## PALS2 – Protein associated with LIN7 2, MAGUK p55 family member in Macaca fascicularis

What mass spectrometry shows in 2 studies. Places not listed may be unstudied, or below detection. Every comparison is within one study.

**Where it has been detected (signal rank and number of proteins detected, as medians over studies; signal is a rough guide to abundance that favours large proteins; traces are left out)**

cerebral cortex — #1000 of 5300 (1 study)
spinal cord — #1400 of 5200 (1 study)

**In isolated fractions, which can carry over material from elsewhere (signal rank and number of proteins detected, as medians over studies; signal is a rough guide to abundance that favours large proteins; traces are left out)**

cerebral cortex, synaptosomes — #1100 of 7900 (1 study)